**Proteins in serum-free conditioned medium from young human endometrial stromal cells (1 to 153 of 615)**

Endometrial stromal cells, isolated from endometrium shed in menstrual blood of a healthy donor, were grown in culture at early passage. Their medium was then switched to serum-free DMEM/F12 for 16 hours, and that conditioned medium was collected to catalogue what the cells release. These young, untreated cells are the reference in a study of how cells pushed into senescence by a brief hydrogen peroxide exposure change their secreted profile.

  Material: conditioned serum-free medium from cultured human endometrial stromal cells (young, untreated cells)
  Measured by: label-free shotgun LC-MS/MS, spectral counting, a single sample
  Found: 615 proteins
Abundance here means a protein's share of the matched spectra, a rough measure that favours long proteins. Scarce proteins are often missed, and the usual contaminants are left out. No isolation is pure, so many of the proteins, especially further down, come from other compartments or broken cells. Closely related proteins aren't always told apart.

Fibronectin (FN1) [P02751]: 32000 ppm, usual location: secreted and extracellular space; Collagen alpha-1(I) chain (COL1A1) [P02452]: 30000 ppm, usual location: secreted and extracellular space; Collagen alpha-2(I) chain (COL1A2) [P08123]: 30000 ppm, usual location: secreted and extracellular space; Collagen alpha-3(VI) chain (COL6A3) [P12111]: 20000 ppm, usual location: secreted and extracellular space; Thrombospondin-1 (THBS1) [P07996]: 20000 ppm, usual location: secreted and cell surface; Cathepsin B (CTSB) [P07858]: 16000 ppm, usual location: lysosome and melanosome; Alpha-enolase (ENO1) [P06733]: 15000 ppm, usual location: cytoplasm and cell membrane; Filamin-A (FLNA) [P21333]: 15000 ppm, usual location: cytoplasm and cell cortex; SPARC (SPARC) [P09486]: 14000 ppm, usual location: secreted and extracellular space; Insulin-like growth factor-binding protein 7 (IGFBP7) [Q16270]: 14000 ppm, usual location: secreted; Collagen alpha-1(XII) chain (COL12A1) [Q99715]: 13000 ppm, usual location: secreted and extracellular space; Tenascin (TNC) [P24821]: 13000 ppm, usual location: secreted and extracellular space; 72 kDa type IV collagenase (MMP2) [P08253]: 12000 ppm, usual location: secreted and extracellular space; Fibrillin-1 (FBN1) [P35555]: 11000 ppm, usual location: secreted and extracellular space; Chondroitin sulfate proteoglycan 4 (CSPG4) [Q6UVK1]: 9600 ppm, usual location: cell membrane and apical cell membrane; Glyceraldehyde-3-phosphate dehydrogenase (GAPDH) [P04406]: 9200 ppm, usual location: cytoplasm and cytosol; Collagen alpha-2(IV) chain (COL4A2) [P08572]: 8400 ppm, usual location: secreted and extracellular space; Alpha-actinin-4 (ACTN4) [O43707]: 8400 ppm, usual location: nucleus and cytoplasm; Collagen alpha-1(VI) chain (COL6A1) [P12109]: 7900 ppm, usual location: secreted and extracellular space; Collagen alpha-1(III) chain (COL3A1) [P02461]: 7600 ppm, usual location: secreted and extracellular space; Filamin-B (FLNB) [O75369]: 7600 ppm, usual location: cytoplasm and cell cortex; Thioredoxin reductase 1, cytoplasmic (TXNRD1) [Q16881]: 7500 ppm, usual location: cytoplasm and nucleus; Calsyntenin-1 (CLSTN1) [O94985]: 7400 ppm, usual location: postsynaptic cell membrane and endoplasmic reticulum; Plasminogen activator inhibitor 1 (SERPINE1) [P05121]: 7300 ppm, usual location: secreted; Basement membrane-specific heparan sulfate proteoglycan core protein (HSPG2) [P98160]: 7200 ppm, usual location: secreted and extracellular space; Insulin-like growth factor-binding protein 5 (IGFBP5) [P24593]: 7000 ppm, usual location: secreted and cytoplasm; Phosphoglycerate kinase 1 (PGK1) [P00558]: 7000 ppm, usual location: cytoplasm and cytosol; Transketolase (TKT) [P29401]: 6800 ppm.
Heat shock cognate 71 kDa protein (HSPA8) [P11142]: 6500 ppm, usual location: cytoplasm and melanosome; Fibrillin-2 (FBN2) [P35556]: 6400 ppm, usual location: secreted and extracellular space; Interstitial collagenase (MMP1) [P03956]: 6000 ppm, usual location: secreted and extracellular space; Nidogen-1 (NID1) [P14543]: 6000 ppm, usual location: secreted and extracellular space; Actin, cytoplasmic 2 (ACTG1) [P63261]: 5800 ppm, usual location: cytoplasm and cytoskeleton; Pyruvate kinase PKM (PKM) [P14618]: 5800 ppm, usual location: cytoplasm and nucleus; L-lactate dehydrogenase B chain (LDHB) [P07195]: 5800 ppm, usual location: cytoplasm and mitochondrion; L-lactate dehydrogenase A chain (LDHA) [P00338]: 5700 ppm, usual location: cytoplasm; Triosephosphate isomerase (TPI1) [P60174]: 5700 ppm, usual location: cytoplasm; Laminin subunit gamma-1 (LAMC1) [P11047]: 5600 ppm, usual location: secreted and extracellular space; Alpha-actinin-1 (ACTN1) [P12814]: 5400 ppm, usual location: cytoplasm and cytoskeleton; Peptidyl-prolyl cis-trans isomerase A (PPIA) [P62937]: 5300 ppm, usual location: cytoplasm and secreted; Prolow-density lipoprotein receptor-related protein 1 (LRP1) [Q07954]: 5300 ppm, usual location: cell membrane and membrane; Fructose-bisphosphate aldolase A (ALDOA) [P04075]: 5300 ppm, usual location: cytoplasm and myofibril; Peptidyl-prolyl cis-trans isomerase B (PPIB) [P23284]: 5300 ppm, usual location: virion and endoplasmic reticulum; Rab GDP dissociation inhibitor beta (GDI2) [P50395]: 5000 ppm, usual location: cytoplasm and membrane; Laminin subunit beta-1 (LAMB1) [P07942]: 4800 ppm, usual location: secreted and extracellular space; Procollagen C-endopeptidase enhancer 1 (PCOLCE) [Q15113]: 4700 ppm, usual location: secreted; Endoplasmic reticulum chaperone BiP (HSPA5) [P11021]: 4700 ppm, usual location: endoplasmic reticulum and melanosome; Thrombospondin-2 (THBS2) [P35442]: 4600 ppm; Glypican-1 (GPC1) [P35052]: 4600 ppm, usual location: cell membrane and endosome; Phosphoglycerate mutase 1 (PGAM1) [P18669]: 4600 ppm; Collagen alpha-2(V) chain (COL5A2) [P05997]: 4400 ppm, usual location: secreted and extracellular space; Cofilin-1 (CFL1) [P23528]: 4300 ppm, usual location: nucleus and cytoplasm; Lysyl oxidase homolog 2 (LOXL2) [Q9Y4K0]: 4000 ppm, usual location: secreted and extracellular space; Protein disulfide-isomerase A3 (PDIA3) [P30101]: 3900 ppm, usual location: endoplasmic reticulum and melanosome; Puromycin-sensitive aminopeptidase (NPEPPS) [P55786]: 3900 ppm, usual location: cytoplasm and cytosol; Sulfhydryl oxidase 1 (QSOX1) [O00391]: 3900 ppm, usual location: Golgi and secreted.
Laminin subunit alpha-4 (LAMA4) [Q16363]: 3800 ppm, usual location: secreted and extracellular space; Latent-transforming growth factor beta-binding protein 2 (LTBP2) [Q14767]: 3800 ppm, usual location: secreted and extracellular space; Moesin (MSN) [P26038]: 3700 ppm, usual location: cell membrane and cytoplasm; Fascin (FSCN1) [Q16658]: 3700 ppm, usual location: cytoplasm and cytosol; Stromelysin-1 (MMP3) [P08254]: 3700 ppm, usual location: secreted and extracellular space; Vimentin (VIM) [P08670]: 3700 ppm, usual location: cytoplasm and cytoskeleton; DNA damage-binding protein 1 (DDB1) [Q16531]: 3600 ppm, usual location: cytoplasm and nucleus; Glucose-6-phosphate isomerase (GPI) [P06744]: 3500 ppm, usual location: cytoplasm and secreted; CD166 antigen (ALCAM) [Q13740]: 3500 ppm, usual location: cell membrane and cell projection; Neuropilin-1 (NRP1) [O14786]: 3300 ppm, usual location: secreted and mitochondrion; Galectin-3-binding protein (LGALS3BP) [Q08380]: 3200 ppm, usual location: secreted and extracellular space; Malate dehydrogenase, mitochondrial (MDH2) [P40926]: 3200 ppm, usual location: mitochondrion; Beta-hexosaminidase subunit beta (HEXB) [P07686]: 3200 ppm, usual location: lysosome and cytoplasmic vesicle; Annexin A2 (ANXA2) [P07355]: 3200 ppm, usual location: secreted and extracellular space; Collagen alpha-1(V) chain (COL5A1) [P20908]: 3200 ppm, usual location: secreted and extracellular space; Gamma-glutamyl hydrolase (GGH) [Q92820]: 3100 ppm, usual location: secreted and extracellular space; Inactive tyrosine-protein kinase 7 (PTK7) [Q13308]: 3100 ppm, usual location: membrane and cell junction; Procollagen-lysine,2-oxoglutarate 5-dioxygenase 1 (PLOD1) [Q02809]: 3000 ppm, usual location: rough endoplasmic reticulum membrane; Aspartate aminotransferase, mitochondrial (GOT2) [P00505]: 3000 ppm, usual location: mitochondrion and cell membrane; Serpin B6 (SERPINB6) [P35237]: 3000 ppm, usual location: cytoplasm; Attractin (ATRN) [O75882]: 2900 ppm, usual location: cell membrane and secreted; Collagen alpha-1(IV) chain (COL4A1) [P02462]: 2900 ppm, usual location: secreted and extracellular space; WD repeat-containing protein 1 (WDR1) [O75083]: 2900 ppm, usual location: cytoplasm and cytoskeleton; Transforming growth factor-beta-induced protein ig-h3 (TGFBI) [Q15582]: 2900 ppm, usual location: secreted and extracellular space; Follistatin-related protein 1 (FSTL1) [Q12841]: 2900 ppm, usual location: secreted; Neogenin (NEO1) [Q92859]: 2900 ppm, usual location: cell membrane; Semaphorin-7A (SEMA7A) [O75326]: 2900 ppm, usual location: cell membrane; Extracellular matrix protein 1 (ECM1) [Q16610]: 2800 ppm, usual location: secreted and extracellular space.
Collagen alpha-2(VI) chain (COL6A2) [P12110]: 2800 ppm, usual location: secreted and extracellular space; Fibulin-1 (FBLN1) [P23142]: 2800 ppm, usual location: secreted and extracellular space; Metalloproteinase inhibitor 2 (TIMP2) [P16035]: 2700 ppm, usual location: secreted; Chitinase-3-like protein 1 (CHI3L1) [P36222]: 2700 ppm, usual location: secreted and extracellular space; Versican core protein (VCAN) [P13611]: 2700 ppm, usual location: secreted and extracellular space; Immunoglobulin gamma-1 heavy chain (P0DOX5): 2700 ppm, usual location: secreted and cell membrane; Spondin-2 (SPON2) [Q9BUD6]: 2600 ppm, usual location: secreted and extracellular space; Xaa-Pro dipeptidase (PEPD) [P12955]: 2600 ppm; Rab GDP dissociation inhibitor alpha (GDI1) [P31150]: 2600 ppm, usual location: cytoplasm and Golgi; Purine nucleoside phosphorylase (PNP) [P00491]: 2500 ppm, usual location: cytoplasm; Ubiquitin-ribosomal protein eL40 fusion protein (UBA52) [P62987]: 2500 ppm, usual location: cytoplasm and nucleus; Complement C1s subcomponent (C1S) [P09871]: 2500 ppm, usual location: secreted and cell surface; Phosphatidylethanolamine-binding protein 1 (PEBP1) [P30086]: 2500 ppm, usual location: cytoplasm; Plasma protease C1 inhibitor (SERPING1) [P05155]: 2400 ppm, usual location: secreted; Dickkopf-related protein 3 (DKK3) [Q9UBP4]: 2400 ppm, usual location: secreted; Neural cell adhesion molecule L1 (L1CAM) [P32004]: 2400 ppm, usual location: cell membrane and cell projection; Coactosin-like protein (COTL1) [Q14019]: 2300 ppm, usual location: cytoplasm and cytoskeleton; Aspartate aminotransferase, cytoplasmic (GOT1) [P17174]: 2300 ppm, usual location: cytoplasm; Vinculin (VCL) [P18206]: 2300 ppm, usual location: cell membrane and cell junction; Vasorin (VASN) [Q6EMK4]: 2200 ppm, usual location: membrane and secreted; Peroxiredoxin-6 (PRDX6) [P30041]: 2200 ppm, usual location: cytoplasm and lysosome; Calreticulin (CALR) [P27797]: 2200 ppm, usual location: endoplasmic reticulum and cytoplasm; Transgelin (TAGLN) [Q01995]: 2200 ppm, usual location: cytoplasm; Gelsolin (GSN) [P06396]: 2200 ppm, usual location: cytoplasm and cytoskeleton; Biglycan (BGN) [P21810]: 2200 ppm, usual location: secreted and extracellular space; Pigment epithelium-derived factor (SERPINF1) [P36955]: 2200 ppm, usual location: secreted and melanosome; Peroxidasin homolog (PXDN) [Q92626]: 2000 ppm, usual location: secreted and extracellular space; Malate dehydrogenase, cytoplasmic (MDH1) [P40925]: 2000 ppm, usual location: cytoplasm and cytosol.
Transaldolase (TALDO1) [P37837]: 2000 ppm, usual location: nucleus and cytoplasm; Serine/threonine-protein phosphatase PP1-alpha catalytic subunit (PPP1CA) [P62136]: 2000 ppm, usual location: cytoplasm and nucleus; Cystatin-C (CST3) [P01034]: 2000 ppm, usual location: secreted; Heat shock 70 kDa protein 4 (HSPA4) [P34932]: 2000 ppm, usual location: cytoplasm; Ubiquitin carboxyl-terminal hydrolase isozyme L1 (UCHL1) [P09936]: 2000 ppm, usual location: cytoplasm and endoplasmic reticulum; Plasma alpha-L-fucosidase (FUCA2) [Q9BTY2]: 1900 ppm, usual location: secreted; Complement C1r subcomponent (C1R) [P00736]: 1900 ppm, usual location: secreted and cell surface; Protein disulfide-isomerase (P4HB) [P07237]: 1900 ppm, usual location: endoplasmic reticulum and melanosome; Lumican (LUM) [P51884]: 1900 ppm, usual location: secreted and extracellular space; Serpin B7 (SERPINB7) [O75635]: 1900 ppm, usual location: cytoplasm; Dipeptidyl peptidase 3 (DPP3) [Q9NY33]: 1900 ppm, usual location: cytoplasm and cytosol; Neuropilin-2 (NRP2) [O60462]: 1800 ppm, usual location: membrane and secreted; Biotinidase (BTD) [P43251]: 1800 ppm, usual location: secreted and extracellular space; Parkinson disease protein 7 (PARK7) [Q99497]: 1800 ppm, usual location: cell membrane and cytoplasm; Lactoylglutathione lyase (GLO1) [Q04760]: 1800 ppm; Actin-related protein 3 (ACTR3) [P61158]: 1800 ppm, usual location: cytoplasm and cytoskeleton; Fibulin-5 (FBLN5) [Q9UBX5]: 1800 ppm, usual location: secreted and extracellular space; Epididymis-specific alpha-mannosidase (MAN2B2) [Q9Y2E5]: 1800 ppm, usual location: secreted; Beta-hexosaminidase subunit alpha (HEXA) [P06865]: 1800 ppm, usual location: lysosome; Calumenin (CALU) [O43852]: 1800 ppm, usual location: endoplasmic reticulum and Golgi; Quinone oxidoreductase PIG3 (TP53I3) [Q53FA7]: 1800 ppm; Cadherin-2 (CDH2) [P19022]: 1800 ppm, usual location: cell membrane and sarcolemma; Vesicular integral-membrane protein VIP36 (LMAN2) [Q12907]: 1700 ppm, usual location: endoplasmic reticulum and Golgi; Dipeptidyl peptidase 1 (CTSC) [P53634]: 1700 ppm, usual location: lysosome; Actin-related protein 2/3 complex subunit 2 (ARPC2) [O15144]: 1700 ppm, usual location: cytoplasm and cytoskeleton; Dihydrolipoyl dehydrogenase, mitochondrial (DLD) [P09622]: 1700 ppm, usual location: mitochondrion and nucleus; Collagen alpha-1(VII) chain (COL7A1) [Q02388]: 1600 ppm, usual location: secreted and extracellular space; Glutathione synthetase (GSS) [P48637]: 1600 ppm.
DNA repair nuclease/redox regulator APEX1 (APEX1) [P27695]: 1600 ppm, usual location: nucleus and nucleolus; Pappalysin-1 (PAPPA) [Q13219]: 1600 ppm, usual location: secreted; Galectin-3 (LGALS3) [P17931]: 1600 ppm, usual location: cytoplasm and nucleus; CCN family member 2 (CCN2) [P29279]: 1600 ppm, usual location: secreted and extracellular space; Isocitrate dehydrogenase [NADP] cytoplasmic (IDH1) [O75874]: 1600 ppm, usual location: cytoplasm and cytosol; Chloride intracellular channel protein 4 (CLIC4) [Q9Y696]: 1600 ppm, usual location: cytoplasm and cytoskeleton; Gremlin-1 (GREM1) [O60565]: 1500 ppm, usual location: secreted; Thyrotropin-releasing hormone-degrading ectoenzyme (TRHDE) [Q9UKU6]: 1500 ppm, usual location: membrane; Metalloproteinase inhibitor 1 (TIMP1) [P01033]: 1500 ppm, usual location: secreted; Aminopeptidase B (RNPEP) [Q9H4A4]: 1500 ppm, usual location: secreted; Matrix remodeling-associated protein 8 (MXRA8) [Q9BRK3]: 1500 ppm, usual location: cell membrane and cell junction; Tyrosine-protein kinase receptor UFO (AXL) [P30530]: 1500 ppm, usual location: cell membrane; Plastin-3 (PLS3) [P13797]: 1500 ppm, usual location: cytoplasm.

Extracellular matrix proteins lead the list, including fibronectin, type I, VI and XII collagens, thrombospondin-1, SPARC, tenascin and fibrillin-1, as expected for a fibroblast-like stromal cell. The protease MMP2 and the protease inhibitor PAI-1 (SERPINE1) also rank highly. Glycolytic enzymes, filamins and chaperones are also abundant; conditioned medium commonly carries such intracellular proteins from vesicles or from cells that lyse. Values are each protein's share of all spectra counted in the sample, not absolute amounts.